Title: Rattus norvegicus Rufy1, RUN and FYVE domain-containing protein 1

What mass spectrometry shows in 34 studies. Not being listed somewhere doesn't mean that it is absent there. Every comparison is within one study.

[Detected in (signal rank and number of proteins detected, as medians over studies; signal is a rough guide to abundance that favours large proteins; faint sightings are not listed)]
• NR8383 cells — #730 of 6000 (1 study)
• kidney — #1400 of 7300 (3 studies, 810 to 2100)
• heart left ventricle — #1100 of 3600 (2 studies, 1000 to 1200)
• kidney tubules — #1500 of 5900 (1 study)
• biotube graft — #830 of 1600 (1 study)
• spinal cord — #1900 of 6900 (2 studies, 1200 to 2500)
• heart — #2000 of 5500 (4 studies, 1200 to 2500)
• lung — #2600 of 7600 (2 studies, 2300 to 3000)
• glomerulus — #2400 of 6200 (1 study)
• right ventricle — #2200 of 5300 (1 study)
• left atrium — #2300 of 5600 (1 study)
• right atrium — #2400 of 5700 (1 study)
• oligodendrocyte precursor cells — #1900 of 3400 (1 study)
• hippocampus — #2800 of 7300 (2 studies, 1900 to 3800)
• submandibular gland — #2300 of 4700 (1 study)
• cardiomyocytes — #2400 of 4700 (2 studies, 2300 to 2400)
• PC12 cells — #2100 of 3700 (2 studies, 2100 to 2200)
• left ventricle — #2600 of 5400 (1 study)
• bone marrow mesenchymal stromal cells — #3200 of 7300 (1 study)
• INS-1E cells — #3900 of 10000 (1 study)
• cultured neuronal cells — #3100 of 6300 (1 study)
• liver — #3000 of 5300 (2 studies, 1800 to 4100)
• neurointermediate lobe of pituitary — #3500 of 7400 (2 studies, 3500 to 3600)
• trigeminal ganglion — #3200 of 4800 (1 study)
• testis — #3600 of 5600 (1 study)
• frontal cortex — #4200 of 6700 (1 study)
• primitive heart tube — #4900 of 7100 (1 study)
• heart primordium — #5000 of 7200 (1 study)

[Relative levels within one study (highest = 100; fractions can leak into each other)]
• kidney 100, lung 76, skeletal muscle 57, testis 40
• fractions of INS-1E cells: membranes 100, whole 80, cytoplasm 61, nucleus 20

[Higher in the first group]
• 7-day myotubes vs undifferentiated myoblasts — membrane-enriched fraction of rat L6 myoblast cell line differentiated into myotubes — 1.4× (n=3)

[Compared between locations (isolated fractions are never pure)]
• cytoplasm vs total lysate — Rattus norvegicus INS-1E cells — 1.7× lower (n=3)
• nucleus vs total lysate — Rattus norvegicus INS-1E cells — 4× lower (n=3)
• tubules vs glomeruli, after ex vivo perifusion — Rattus norvegicus — 2.6× higher (n=3)
• leg muscle vs kidney — Rattus norvegicus — 1.6× lower (n=4)
• testis vs kidney — Rattus norvegicus — 2.4× lower (n=4)

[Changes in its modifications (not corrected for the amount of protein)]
• S475 phosphorylation (F1LR42): DNP vs untreated — differentiated rat L6 myotubes — 6.4× higher (n=4)
• S475 phosphorylation (F1LR42): aripiprazole vs untreated — differentiated rat L6 myotubes — 7× higher (n=4)
• S475 phosphorylation (F1LR42): AICAR and A-769662 vs untreated — differentiated rat L6 myotubes — 3.1× higher (n=3)